# SPCS3 (Signal peptidase complex subunit 3) in Gallus gallus

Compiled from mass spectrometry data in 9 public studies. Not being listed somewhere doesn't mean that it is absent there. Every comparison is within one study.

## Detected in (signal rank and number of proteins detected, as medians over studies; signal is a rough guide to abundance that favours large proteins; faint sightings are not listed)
- liver	no. 440 of 5300 (1 study)
- DF-1 cells (Gallus gallus with Infectious bursal disease virus)	no. 830 of 2900 (1 study)
- DT40 cells	no. 1200 of 5100 (2 studies, 1200 to 1300)
- DF-1 cells	no. 940 of 2800 (1 study)
- midbrain	no. 1500 of 5800 (1 study)
- brain	no. 1700 of 6300 (1 study)
- embryonic fibroblasts	no. 1300 of 2300 (1 study)
- bursa of Fabricius (Gallus gallus with Reticuloendotheliosis virus)	no. 3000 of 5600 (1 study)

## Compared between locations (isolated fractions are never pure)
- migrasomes (collagen) vs cell body, in Gallus gallus embryo cells: 2.2× higher (n=3)